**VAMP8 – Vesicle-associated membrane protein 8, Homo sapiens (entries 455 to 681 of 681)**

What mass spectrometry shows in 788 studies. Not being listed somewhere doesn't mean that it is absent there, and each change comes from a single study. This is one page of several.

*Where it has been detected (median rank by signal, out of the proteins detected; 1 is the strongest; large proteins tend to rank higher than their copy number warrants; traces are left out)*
• K029A cells | no. 4100 of 6600 (1 study)
• OPM-2 cells | no. 4600 of 8100 (1 study)
• A549-hACE2 cells (Homo sapiens with Severe acute respiratory syndrome coronavirus 2) | no. 4200 of 6700 (1 study)
• 293T cells (Homo sapiens with Severe acute respiratory syndrome coronavirus 2) | no. 4500 of 7600 (1 study)
• 293T cells | no. 4500 of 7600 (1 study)
• GP2d cells | no. 4100 of 6200 (1 study)
• SK-MEL-2 cells | no. 4800 of 8000 (1 study)
• RKO cells | no. 4600 of 7300 (1 study)
• ovarian clear cell carcinoma cells | no. 4200 of 6100 (1 study)
• LPS141 cells | no. 4600 of 6600 (1 study)
• QBI-293 cells | no. 4900 of 7000 (1 study)
• JJN-3 cells | no. 5400 of 8400 (1 study)
• 1321N1 cells | no. 6400 of 11000 (1 study)
• NCI-H929 cells | no. 5900 of 8500 (1 study)

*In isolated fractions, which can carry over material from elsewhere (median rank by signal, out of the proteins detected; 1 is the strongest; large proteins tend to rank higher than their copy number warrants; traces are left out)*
• MDA-MB-231 cells, membranes | no. 62 of 4300 (1 study)
• P493-6 cells, membranes | no. 71 of 2700 (1 study)
• K562 cells, mitochondria insoluble fraction | no. 120 of 2700 (1 study)
• HL-60 cells, SMA-resistant membranes | no. 90 of 1400 (1 study)
• seminal plasma, extracellular vesicles | no. 170 of 2200 (1 study)
• THP-1 macrophages, lipid droplets | no. 160 of 1600 (1 study)
• PLB-985 cells, extracellular vesicles | no. 210 of 1500 (1 study)
• NCI-H358 tumoroids, extracellular matrix extract | no. 280 of 2500 (1 study)
• PLB-985 cells, extracellular vesicles (Homo sapiens with Aspergillus fumigatus) | no. 230 of 1500 (1 study)
• C91/PL cells, virions (Homo sapiens with Human T-lymphotropic virus 1) | no. 270 of 2100 (1 study)
• HL-60 cells, nucleus | no. 280 of 1900 (1 study)
• MDA-MB-231 cells, extracellular vesicles | no. 350 of 1900 (2 studies, 320 to 390)
• MDA-MB-231 cells, nucleus | no. 600 of 4600 (1 study)
• MDA-MB-231 cells, cytosol | no. 580 of 4200 (1 study)
• K562 cells, mitochondria soluble fraction | no. 440 of 2200 (1 study)
• K562 cells, lysosomes | no. 590 of 3700 (1 study)
• lung, soluble fraction | no. 470 of 2300 (1 study)
• ascites, extracellular vesicles | no. 390 of 1500 (1 study)
• MDS-L cells, nucleus | no. 500 of 2400 (1 study)
• MCF10A cells, extracellular vesicles | no. 460 of 2100 (1 study)
• MCF7 cells, membrane and organelle fraction | no. 460 of 1800 (1 study)
• Expi293F cells, extracellular vesicles | no. 580 of 2900 (1 study)
• N/TERT keratinocytes, cell surface | no. 580 of 2800 (1 study)
• induced pluripotent stem cells, mitochondria-enriched membranes | no. 690 of 3300 (1 study)
• HEK293F cells, microsomes | no. 730 of 3500 (1 study)
• amniotic fluid, extracellular vesicles | no. 720 of 3400 (3 studies, 380 to 1000)
• MOLM-14 cells, extracellular vesicles | no. 680 of 2800 (1 study)
• LoVo cells, extracellular vesicles | no. 560 of 2000 (1 study)
• NCI-H358 cells in decellularized lung scaffold, extracellular matrix extract (Homo sapiens with Rattus norvegicus) | no. 690 of 3000 (1 study)
• platelets, secretome | no. 570 of 1900 (1 study)
• blood plasma, extracellular vesicles | no. 700 of 2700 (2 studies, 570 to 830)
• HEK293T cells, extracellular vesicles | no. 710 of 2500 (1 study)
• K562 cells, mitochondria | no. 800 of 3100 (1 study)
• KG-1a cells, SMA-resistant membranes | no. 760 of 2700 (1 study)
• HEK293 cells, mitochondria | no. 1200 of 6900 (3 studies, 640 to 1400)
• BEAS-2B cells, cytoplasm | no. 930 of 3800 (1 study)
• neuroblastoma xenograft, plasma membrane | no. 980 of 4300 (1 study)
• SW480 cells, culture medium | no. 1100 of 5100 (1 study)
• A549 cells, late endosomes (Homo sapiens with Influenza A virus) | no. 1700 of 7200 (1 study)

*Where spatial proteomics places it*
• Golgi apparatus, including endosome and lysosome | HCC827 cells, MCF7 cells, NCI-H322 cells

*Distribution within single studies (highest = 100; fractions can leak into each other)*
• upper aerodigestive tract cancer cell lines 100, esophagus cancer cell lines 81, pancreas cancer cell lines 76, haematopoietic and lymphoid cancer cell lines 64, down to autonomic ganglia cancer cell lines 6
• SK-BR-3 cells 100, HCC70 cells 91, HCC1937 cells 77, HCC1954 cells 76, down to BT-549 cells 42
• HCC1419 cells 100, HCC38 cells 70, BT-20 cells 65, MCF7 cells 58, down to MDA-MB-157 cells 32
• Kupffer cells 100, hepatocytes 8, liver sinusoidal endothelial cells 5, hepatic stellate cells 3
• induced pluripotent stem cells 100, embryoid bodies 96, foreskin fibroblasts 8
• HT-29 cells 100, induced pluripotent stem cells 36, RKO cells 17
• embryoid bodies 100, embryonic stem cells 22, foreskin fibroblasts 20
• MM1 cells 100, Mono-Mac-6 cells 82, SKM-1 cells 73, ML-2 cells 69, down to RS4;11 cells 1
• COG-LL-355h cells 100, COG-LL-394h cells 90, Kasumi-10 cells 86, KOPN-8 cells 81, down to Jurkat cells 8
• SU.86.86 cells 100, KYSE-270 cells 69, TT cells 62, COR-L24 cells 7
• CAL-33 cells 100, HEK293T cells 14
• stromal vascular fraction 100, white adipose tissue 42, adipocytes 11
• Hep3B cells 100, Huh7 cells 74, PH5CH hepatocytes 72, PLC/PRF/5 cells 71, down to HLE cells 5
• MCF7 cells 100, K562 cells 62, A431 cells 53, NCI-H1975 cells 28, down to Jurkat cells 1
• colorectal cancer cell lines culture medium 100, pancreatic cancer cell lines culture medium 100, cancer-associated fibroblasts culture medium 46, lung cancer cell lines culture medium 42
• SW1990 cells 100, HPAC cells 86, PANC-1 cells 38, Panc 10.05 cells 29, down to MIA PaCa-2 cells 1
• Hep3B cells 100, PH5CM-LTb1 cells 92, PH5CH-LTm cells 78, Huh7 cells 74, down to HLE cells 5
• CaOV3 cells 100, OVSAHO cells 41, JHOC-5 cells 39, NIH:OVCAR-3 cells 35, down to IGROV1 cells 22
• NOMO-1 cells 100, MOLM-16 cells 32, K562 cells 22
• MDA-MB-231 cells 100, MCF10A cells 20, BT-549 cells 2
• fractions of MDA-MB-231 cells: small extracellular vesicles 100, large extracellular vesicles 71, blebbisomes 59, motile vesicles 30

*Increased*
• human 22Rv1 prostate cancer cells; long-term zinc treatment vs untreated: 1.5x (n=3)
• human A549 lung adenocarcinoma cells pre-treated with interferon alpha; RTCB knockout vs non-targeting control, both pre-treated with interferon alpha: 2x (n=4)
• human A549 lung adenocarcinoma cells; bleomycin (60 ug/mL, 72 h) vs DMSO control: 1.5x (n=5)
• primary B cells isolated from human peripheral blood and cultured; EBV infection (4 days) vs uninfected: 1.7x (n=3)
• high-abundance-protein-depleted serum from adult humans; COVID-19 patients vs healthy controls: 1.3x (n=7)
• surgically resected breast tissue from patients with triple-negative breast cancer; triple-negative breast tumor vs matched adjacent non-tumor tissue: 2x (n=9)
• human BT474 breast cancer cells; 20 µM E2 vs untreated: 1.6x (n=4)
• human Caco-2 cells; TNFa-mix vs untreated: 1.6x (n=6)
• primary human coronary artery endothelial cells cultured for 7 days; 1% O2 vs 20% O2 for 7 days: 1.8x (n=5)
• cultured human cells; STM METTL3 inhibitor vs DMSO: 1.5x (n=4)
• embryoid bodies differentiated from human HS980 embryonic stem cells vs human HS980 embryonic stem cells; embryoid body differentiation vs undifferentiated stem cells: 4.5x (n=3)
• pan-cytokeratin-positive keratinocytes laser-microdissected from FFPE skin biopsies of people; toxic epidermal necrolysis vs healthy skin: 1.7x (n=5)
• microdissected parenchymal regions of pancreas from pancreatic ductal adenocarcinoma patients; neoplastic parenchyma vs histologically healthy acinar parenchyma: 2.1x (n=9)
• laser-microdissected epithelial cells from human fallopian tube lesions and high-grade serous carcinoma; invasive carcinoma vs FOXJ1-negative epithelium: 1.5x (n=6)
• human H1944 lung adenocarcinoma cells grown after hormone deprivation; hydrocortisone (2.75 µM, 48 h) vs vehicle: 1.5x (n=3)
• human HCT116 colorectal cancer cells; BRG1 knockout after 8 months vs early time point: 1.3x (n=2)
• human HEK293 cells; ATP5F1B knockout vs wild type: 1.9x (n=3)
• human HEK293T cells; NDUFAF1 knockout vs wild type: 1.7x (n=3)
• human HEK293T cells; NDUFAF4 knockout vs wild type: 1.6x (n=3)
• human HEK293T cells; NDUFB10 knockout vs wild type: 1.9x (n=3)
• human HEK293T cells; NDUFS6 knockout vs wild type: 2.9x (n=3)
• human HEK293T cells; TIMMDC1 knockout vs wild type: 2.5x (n=3)
• human HepG2 cells; simvastatin (25 µM, 48 h) vs vehicle control: 2.7x (n=3, technical repeats)
• induced hepatocytes differentiated from human iPSCs in culture vs human induced pluripotent stem cells; induced hepatocytes vs iPSCs, both control: 1.9x (n=5)
• human induced pluripotent stem cells 201B7 vs human dermal fibroblasts HDF1388 in culture; iPSC 201B7 vs parental dermal fibroblasts: quantified only in iPSC (n=3)
• infrarenal abdominal aorta tissue from human adults; aneurysm tissue without thrombus vs control aorta: 2.3x (n=5)
• human induced pluripotent stem cells differentiated into keratinocytes in culture; day 17 of differentiation vs day 0: 5.4x (n=5)
• human Ff-I01 iPSCs differentiated into hepatocyte-like cells in 2D culture; day 4 of differentiation vs day 0 iPSCs: 6.7x (n=2)
• human Ff-I01 iPSCs differentiated into hepatocyte-like cells in 2D culture; day 7 of differentiation vs day 0 iPSCs: 6x (n=3)
• human Ff-I01 iPSCs differentiated into hepatocyte-like cells in 2D culture; day 9 of differentiation vs day 0 iPSCs: 5.1x (n=3)
• human Ff-I01 iPSCs differentiated into hepatocyte-like cells in 2D culture; day 11 of differentiation vs day 0 iPSCs: 3.6x (n=3); this study has 3 more such comparisons
• human jejunal enteroids derived from adult stem cells; apical-out suspension culture vs Matrigel culture, both in differentiation medium for 6 days: 1.5x (n=4)
• human K562 cells with SNORD91A gene inactivated; PMA vs untreated, in SNORD91A-inactivated cells: 1.6x (n=4)
• NP-40-soluble proteins of human K562 cells; heat shock (1 h recovery) vs mock shock: 1.4x (n=3)
• lysosomes isolated by Lyso-IP from human K562 CRISPRi cells (total lysosomal extract); MYLIP knockdown vs non-targeting control: 1.8x (n=3)
• lysosomes isolated by Lyso-IP from human K562 CRISPRi cells (total lysosomal extract); ATP6V1E1 knockdown vs non-targeting control: 1.4x (n=3)
• human LNCaP cells grown in charcoal-stripped serum medium; 10 nM R1881 vs ethanol vehicle: 2.1x (n=3)
• human MCF-7 breast cancer cells FACS-sorted from 3D spheroids; co-culture with neural progenitor cells vs spheroids alone: 1.3x (n=4)
• human MCF7 breast cancer cells; STARD7 shRNA knockdown vs control shRNA: 1.5x (n=3)
• human MDA-MB-231 breast cancer cells; palbociclib (7 days) vs DMSO, in serum-containing medium: 2.1x (n=2)
• human MDA-MB-231 breast cancer cells; palbociclib (7 days) vs DMSO, serum-free medium for the last 24 h: 1.8x (n=3)
• human MDA-MB-231 breast cancer cells vs human MCF-10A breast epithelial cells; MDA-MB-231 triple-negative breast cancer cells vs non-tumorigenic MCF-10A cells: 4.9x (n=9)
• human MDA-MB-231 triple-negative breast cancer cells; radioresistant vs parental (radiosensitive): 6.1x (n=3)
• WHO grade I meningioma tumour tissue from patients; formalin-fixed paraffin-embedded vs fresh frozen preservation: 2x (n=8)
• surface proteins of human monocyte-derived macrophages differentiated in culture from CD14+ blood monocytes; interferon gamma (M1 polarisation) vs M-CSF-only control: 2.1x (n=2)
• primary human myotubes differentiated in culture from skeletal muscle myoblasts in serum-free medium; IGF1 supplementation vs none, day 3 of differentiation: 1.7x (n=4)
• human OMM2.5 uveal melanoma cells expressing Cas9 with a doxycycline-inducible CDS2 sgRNA; doxycycline-induced CDS2 knockout vs DMSO vehicle: 1.4x (n=3)
• formalin-fixed paraffin-embedded pancreas tissue from people; pancreatoblastoma vs normal: 1.8x (n=9)
• formalin-fixed paraffin-embedded pancreas tissue from people; pancreatic ductal adenocarcinoma vs normal: 2x (n=9)
• pancreatic cells differentiated in vitro from human embryonic stem cell line HUES8; day 59 duct-like organoids vs day 13 pancreatic progenitors: 1.6x (n=3)
• human PC-3 prostate cancer cells; long-term zinc treatment vs untreated: 2.4x (n=3)
• culture supernatant of human THP-1 cells; TNF plus cycloheximide (4 h) vs before treatment: quantified only in 4 h (n=4)
• culture supernatant of human THP-1 cells; TNF plus cycloheximide (24 h) vs before treatment: quantified only in 24 h (n=4)
• human naive pluripotent stem cells differentiated in 2D culture toward trophectoderm; 2% DMSO vs N2B27 medium without DMSO: 2x

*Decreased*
• human 22Rv1 prostate cancer cells vs human RWPE-1 benign prostate epithelial cells; 22Rv1 prostate cancer cells vs benign RWPE-1 cells, both in MEM: 3x (n=3)
• human A375 melanoma cells; CR-1-31-B (10 nM, 36 h) vs DMSO: 1.7x (n=4)
• human BT-549 breast cancer cells vs human MCF-10A breast epithelial cells; BT-549 triple-negative breast cancer cells vs non-tumorigenic MCF-10A cells: 5.5x (n=9)
• human C3A hepatocellular carcinoma cells; 3D culture vs 2D culture: 1.5x (n=3)
• human Caki-1 clear cell renal carcinoma cells; ERRα shRNA knockdown vs control shRNA: 2.1x (n=3)
• human Calu-3 cells; SARS-CoV-2 infection (24 h) vs mock: 1.4x (n=3)
• 10-week cortical organoids differentiated from human induced pluripotent stem cells vs human induced pluripotent stem cells (UCLiOO017-A-1 line); cortical organoids (IDMA medium) vs undifferentiated iPSCs: quantified only in iPSC (n=3)
• embryoid bodies differentiated from human H9 embryonic stem cells vs human H9 embryonic stem cells; embryoid body differentiation vs undifferentiated stem cells: 1.5x (n=3)
• primary normal human epidermal keratinocytes (NHEK) expanded in culture; UVA irradiation (7 days) vs unirradiated: quantified only in control 7 d (n=3)
• human HEK293T cells; MARCHF6 knockout vs non-targeting control: 1.5x (n=3)
• human hiPSC-derived Ngn2-induced neurons vs human hiPSCs; Ngn2-induced neurons (18 days) vs hiPSCs: 66x (n=2)
• human iPSC-derived cells carrying doxycycline-inducible NGN2, cultured feeder-free; day 7 of neuronal induction vs undifferentiated iPSCs: 8.6x (n=3)
• human iPSC-derived cells carrying doxycycline-inducible NGN2, cultured feeder-free; day 14 of neuronal induction vs undifferentiated iPSCs: 7.5x (n=3)
• human KOLF2.1J iPSCs differentiated into neurons in culture; day 3 of neuronal differentiation vs undifferentiated iPSCs: 6x (n=5)
• human KOLF2.1J iPSCs differentiated into neurons in culture; day 7 of neuronal differentiation vs undifferentiated iPSCs: 22x (n=5)
• human KOLF2.1J iPSCs differentiated into neurons in culture; day 14 of neuronal differentiation vs undifferentiated iPSCs: quantified only in day 0 (n=5)
• human KOLF2.1J iPSCs differentiated into neurons in culture; day 21 of neuronal differentiation vs undifferentiated iPSCs: quantified only in day 0 (n=5)
• human KOLF2.1J iPSCs differentiated into neurons in culture; day 28 of neuronal differentiation vs undifferentiated iPSCs: quantified only in day 0 (n=5)
• human NGN3-inducible iPSC-derived neurons (NGN3m line) differentiated in culture; day 3 vs day 0 of doxycycline-induced NGN3 differentiation: 1.8x (n=3)
• human K029A melanoma cells; chronic BRAF-inhibitor resistant vs parental, both DMSO-treated: 3.6x (n=3)
• human K562 cells stably transduced with a lentiviral vector; LIN28A overexpression vs empty vector: 1.4x (n=3)
• kidney organoids differentiated from human induced pluripotent stem cells; day 34 vs day 22 of differentiation: 4x (n=3)
• human LM3 hepatocellular carcinoma cells; MALAT1 knockdown vs negative control: 1.8x (n=3)
• human LNCaP prostate cancer cells vs human RWPE-1 benign prostate epithelial cells; LNCaP prostate cancer cells vs benign RWPE-1 cells, both in MEM: 2x (n=3)
• airway cells laser-microdissected from human lung tissue sections; fibrotic uninvolved airways vs non-fibrotic control airways: 1.8x (n=6)
• airway cells laser-microdissected from human lung tissue sections; fibrotic honeycomb airways vs non-fibrotic control airways: 1.8x (n=6)
• early-stage non-small cell lung cancer tumours; large cell neuroendocrine carcinoma vs adenocarcinoma: 1.5x (n=10)
• IL-2 expanded human MAIT cells isolated from blood and cultured; stimulation (anti-CD3/CD28, IL-12, IL-18, 18 h) vs IL-2 only: 1.5x (n=4)
• human MCF7 breast cancer cells; long-term estrogen-deprived (LTED) vs parental, both serum-starved and unstimulated: 2.4x (n=3)
• human MCF7 breast cancer cells; long-term estrogen-deprived (LTED) cells in their own estrogen-free medium vs parental cells in normal medium: 2.2x (n=3)
• human MCF7 breast cancer cells; long-term estrogen deprivation vs parental regular medium: 2.3x (n=3)
• human MDA-MB-231 breast cancer cells; Melbourne Medium vs conventional DMEM, both in 2D culture: 1.6x (n=4)
• extracellular vesicles secreted by human MOLM-14 acute myeloid leukemia cells; 100 nM crenolanib vs DMSO control: 1.3x (n=3)
• extracellular vesicles secreted by human MOLM-14 acute myeloid leukemia cells; 10 nM crenolanib plus 50 nM HPI-1 vs DMSO control: 1.3x (n=3)
• human SEM B-cell acute lymphoblastic leukemia cells carrying an auxin-inducible degron on CTCF; CTCF degradation by IAA (48 h) vs untreated: 1.3x (n=3)
• human SK-MEL-2 melanoma cells; CDS2 knockout vs control sgRNA: 1.7x (n=4)
• human pluripotent stem cells differentiating into cerebral organoids; 4 days vs 0 min of differentiation: 1.5x (n=4)
• human pluripotent stem cells differentiating into cerebral organoids; 8 days vs 0 min of differentiation: 1.5x (n=4)
• postoperative abdominal drain fluid from patients after pancreatic surgery; postoperative leakage vs no leakage, day 1 after surgery: 1.7x (n=14)
• in vitro stimulated primary human T cells; chronic vs acute stimulation at day 6: 1.8x (n=3)
• human CAPN2-knockout THP-1 cells; PMA (24 h) vs untreated, in CAPN2 knockout cells: 2.2x (n=4)
• PMA-differentiated human THP-1 macrophages vs human THP-1 cells; PMA-differentiated M0 macrophages vs undifferentiated THP-1 monocytes: 1.7x (n=3)
• human U1 promonocytic cells latently infected with HIV-1; prostratin vs untreated: 1.8x (n=3)
• human U937 promonocytic cells; prostratin vs untreated: 1.6x (n=3)
• human U937 promonocytic cells; DON vs untreated: 1.3x (n=3)
• human U937 promonocytic cells; DON plus prostratin vs untreated: 1.7x (n=3)
• human UM-Chor1 chordoma cells expressing Cas9; TBXT-inhibiting DARPin D4 vs control DARPin E3_5, both with non-targeting sgRNA: 2.2x (n=3)

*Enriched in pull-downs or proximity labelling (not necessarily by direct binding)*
• GFP-Trap pull-downs from human HEK293 cells overexpressing EGFP-tagged constructs; EGFP-MAST1 truncation mast27 pull-down vs EGFP alone: quantified only in MAST1 trunc 27 (n=3)
• GFP-Trap pull-downs from human HEK293 cells overexpressing EGFP-tagged constructs; EGFP-MAST1 truncation mast116 pull-down vs EGFP alone: quantified only in MAST1 trunc 116 (n=3)
• GFP-Trap pull-downs from human HEK293 cells overexpressing EGFP-tagged constructs; EGFP-MAST1 truncation mast168 pull-down vs EGFP alone: quantified only in MAST1 trunc 168 (n=3)
• lysosome immunoprecipitations from human 293T cells expressing tagged TMEM192; TMEM192-3xHA vs TMEM192-2xFLAG IP, in TECPR2 mutant cells: 3.3x (n=4)
• anti-galectin-9 immunoprecipitates from human monocyte-derived dendritic cells vs anti-IgG isotype control immunoprecipitates from human monocyte-derived dendritic cells; galectin-9 IP vs isotype IgG IP: 7.9x (n=3)
• streptavidin pull-downs of newly synthesized extracellular matrix proteins from human NCI-H358 lung carcinoma cell tumoroids; Ac4GalNAz-labelled pull-down vs vehicle (DMSO) pull-down: 3.3x (n=4)
• streptavidin pull-downs from human cells with doxycycline-induced NRAS Q61R expression after 14 days of senescence induction; 673A-Ald probe pull-down vs DMSO no-probe control: 3.6x (n=4)
• KMT2A-rearranged B-cell precursor acute lymphoblastic leukemia patient-derived xenograft cells isolated from spleens of NSG mice; surface biotinylation pull-down vs non-biotinylated control: quantified only in Biotinylated (n=11)

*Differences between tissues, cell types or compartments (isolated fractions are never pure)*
• Homo sapiens A549 cells; late vs early endosomes, infected without amphotericin B: 1.5x higher (n=3)
• Homo sapiens; primary adipocytes vs stromal vascular fraction: 9.5x lower (n=7)
• Homo sapiens culture medium; CAF secretome vs colorectal cancer cell secretome: 2.1x lower (n=9)
• Homo sapiens; cancer-associated fibroblasts vs cancer cell lines: 11x lower (n=3)
• Homo sapiens CD4+ T cells; membrane/organelle fraction vs cytosol, resting cells: 3.1x higher (n=3)
• Homo sapiens; cultured fibroblasts vs cultured keratinocytes: quantified only in keratinocytes (n=5)
• laser-capture microdissected formalin-fixed lung tissue from humans; fibroblastic foci vs IPF alveoli: 2.8x lower (n=12)
• Homo sapiens; fibroblasts vs iPSCs: 12x lower (n=3)
• Homo sapiens; immortalized HCMEC/D3 cells vs primary HBMVEC: 1.9x lower (n=3)
• Homo sapiens; hepatic stellate cells vs hepatocytes: 2.6x lower (n=3)
• Homo sapiens; HepG2 cells vs PH5CH hepatocytes: 2.4x lower (n=3)
• Homo sapiens; HLE cells vs PH5CH hepatocytes: 15x lower (n=3)
• Homo sapiens; HT-29 cells vs iPSCs: 2.7x higher (n=3)
• Homo sapiens; hiPS cells vs HEK293 cells, both carrying inducible KRAB-dCas9: 100x higher (n=3)
• Homo sapiens; KURAMOCHI vs CAOV3 cells: 3.8x lower (n=6)
• extracellular vesicles from human MDA-MB-231 breast cancer cells; MoVes vs small EVs: 3.1x lower (n=3)
• Homo sapiens; monocytes vs CD8+ T cells: 4.5x higher (n=4)
• Homo sapiens; islets vs exocrine tissue, non-pregnant: 2.3x lower (n=6)
• Homo sapiens; stroma vs tumor epithelium: 3.3x lower (n=15)
• Homo sapiens; PC3 vs 22RV1 cells, both vehicle controls in full medium: 1.9x lower (n=2)
• human SW480 colorectal cancer cells; small extracellular vesicles vs cell lysate: 4.9x higher (n=3)
• Homo sapiens; whole adipose tissue vs stromal vascular fraction: 2.2x lower (n=7)

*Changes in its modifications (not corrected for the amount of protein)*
• K24 ubiquitination (GlyGly on lysine) (Q9BV40): human TMD8 B-cell lymphoma cells; CSK inhibitor (5 min) vs DMSO: 1.9x higher (n=2)
• S18 phosphorylation (Q9BV40): human BL-2 Burkitt lymphoma cells; 30 min anti-IgM stimulation vs unstimulated, both with DMSO solvent: 1.7x higher (n=2)
• S18 phosphorylation (Q9BV40): washed blood platelets from healthy adult volunteers; CRP-XL (10 µg/ml, 5 min) vs resting: 2.8x higher (n=5)
• S18 phosphorylation (Q9BV40): human HaCaT cells; 10% serum (10 min) vs untreated: 9x higher (n=4)
• S18 phosphorylation (Q9BV40): human skin-derived mast cells cultured from skin; SCF (8 min) vs untreated: 2.2x higher (n=3)
• S18 phosphorylation (Q9BV40): human skin-derived mast cells cultured from foreskin tissue; SCF (8 min) vs untreated: 2.2x higher (n=3)
• S5 phosphorylation (Q9BV40): human liver cancer cells; PIM3 overexpression vs control: 2x higher (n=3)
• S5 phosphorylation (Q9BV40): human SU-DHL-4 cells; additional 10% serum (10 min) vs untreated: 7.1x higher (n=4)
• S55 phosphorylation (Q9BV40): human HaCaT cells; 10% serum (10 min) vs untreated: 1.8x higher (n=4)
• S55 phosphorylation (Q9BV40): human skin-derived mast cells cultured from skin; SCF (30 min) vs untreated: 1.8x higher (n=3)
• S55 phosphorylation (Q9BV40): human skin-derived mast cells cultured from foreskin tissue; SCF (30 min) vs untreated: 1.8x higher (n=3)
• S55 phosphorylation (Q9BV40): human pluripotent stem cells differentiating into cerebral organoids; 4 days vs 0 min of differentiation: 1.8x lower (n=4)
• S55 phosphorylation (Q9BV40): human pluripotent stem cells differentiating into cerebral organoids; 8 days vs 0 min of differentiation: 1.6x lower (n=4)
• S55 phosphorylation (Q9BV40): human SW-480 colorectal adenocarcinoma cells; LB-100 (4 µM, 12 h) vs untreated: 1.8x higher (n=4)
• T54 phosphorylation (Q9BV40): human skin-derived mast cells cultured from skin; SCF (8 min) vs untreated: 1.6x lower (n=3)
• T54 phosphorylation (Q9BV40): human skin-derived mast cells cultured from skin; SCF (30 min) vs untreated: 1.8x lower (n=3)
• T54 phosphorylation (Q9BV40): human skin-derived mast cells cultured from foreskin tissue; SCF (8 min) vs untreated: 1.6x lower (n=3)
• T54 phosphorylation (Q9BV40): human skin-derived mast cells cultured from foreskin tissue; SCF (30 min) vs untreated: 1.8x lower (n=3)
• T54 phosphorylation (Q9BV40): human pluripotent stem cells differentiating into cerebral organoids; 4 days vs 0 min of differentiation: 1.5x lower (n=4)
• T54 phosphorylation (Q9BV40): human pluripotent stem cells differentiating into cerebral organoids; 8 days vs 0 min of differentiation: 1.5x lower (n=4)
• T54 phosphorylation (Q9BV40): human SW-480 colorectal adenocarcinoma cells; LB-100 (4 µM, 12 h) vs untreated: 2.5x lower (n=4)